**Cecal metabolites in mice mono-colonized with Citrobacter portucalensis versus germ-free mice**

Germ-free adult male Swiss Webster mice were colonized with Citrobacter portucalensis, a facultatively anaerobic member of the Enterobacteriaceae. Their cecal contents were compared with those of germ-free controls nine days later. Metabolites were measured by hydrophilic-interaction LC-MS in positive mode against a library of authentic standards.

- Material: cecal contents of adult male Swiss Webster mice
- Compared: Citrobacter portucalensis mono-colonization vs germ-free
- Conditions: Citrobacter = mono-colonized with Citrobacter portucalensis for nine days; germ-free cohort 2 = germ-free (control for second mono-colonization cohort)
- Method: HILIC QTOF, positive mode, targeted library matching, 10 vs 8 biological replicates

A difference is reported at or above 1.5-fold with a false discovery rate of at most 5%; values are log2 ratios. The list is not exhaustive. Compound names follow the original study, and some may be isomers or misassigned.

Of 84 compounds tested, 10 were higher and 17 lower in “Citrobacter” than in “germ-free cohort 2”.

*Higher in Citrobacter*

| Name | Log2 ratio | q |
| --- | --- | --- |
| Putrescine | +5.3 | 0.002 |
| 1,3-Diaminopropane | +5.3 | 0.001 |
| Cadaverine | +4.2 | 0.04 |
| N-Acetylputrescine | +4.1 | 0.004 |
| Riboflavin | +3.0 | 0.04 |
| Deoxycarnitine | +2.6 | 0.004 |
| Adenine | +2.6 | 0.03 |
| Agmatine | +2.5 | 0.01 |
| Citrulline | +1.1 | 0.02 |
| Homocitrulline | +0.9 | 0.03 |

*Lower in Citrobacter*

| Molecule | Log2 ratio | q |
| --- | --- | --- |
| Aspartyl-phenylalanine | -5.3 | 0.02 |
| Trimethylamine N-oxide | -4.5 | 0.0008 |
| Allothreonine or Homoserine | -3.7 | 0.002 |
| Asparagine | -3.3 | 0.004 |
| Glucosamine | -3.3 | 0.0001 |
| Threonine | -3.1 | 0.002 |
| Guanosine | -3.0 | 0.002 |
| Glutamine | -2.7 | 0.001 |
| Cytosine | -2.6 | 0.04 |
| Serine | -2.6 | 0.01 |
| 5-Methylcytosine | -2.4 | 0.01 |
| N-Methyl-aspartic acid | -2.4 | 0.02 |
| Glutamic acid | -1.9 | 0.004 |
| Ophthalmic acid | -1.8 | 0.004 |
| Nicotinamide | -1.6 | 0.04 |
| Inosine | -1.2 | 0.004 |
| 4-Guanidinobutanoic acid | -1.0 | 0.04 |

The polyamines putrescine, 1,3-diaminopropane and cadaverine rise strongly, consistent with the amino acid decarboxylases common in enteric bacteria. Trimethylamine N-oxide falls about 20-fold, in keeping with its use as an electron acceptor in anaerobic respiration by Enterobacteriaceae. Several amino acids, including threonine, serine, asparagine and glutamine, are depleted.